DDB2, Damage specific DNA binding protein 2, Chlorocebus sabaeus

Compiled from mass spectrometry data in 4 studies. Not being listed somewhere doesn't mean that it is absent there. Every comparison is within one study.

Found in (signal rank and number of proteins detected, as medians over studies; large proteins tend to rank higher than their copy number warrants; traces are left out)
- Vero E6 cells: rank 1500 of 5100 (2 studies, 1400 to 1500)
- Vero E6 cells (Chlorocebus sabaeus with Severe acute respiratory syndrome coronavirus 2): rank 1800 of 4400 (3 studies)
- COS-7 cells: rank 4200 of 7900 (1 study)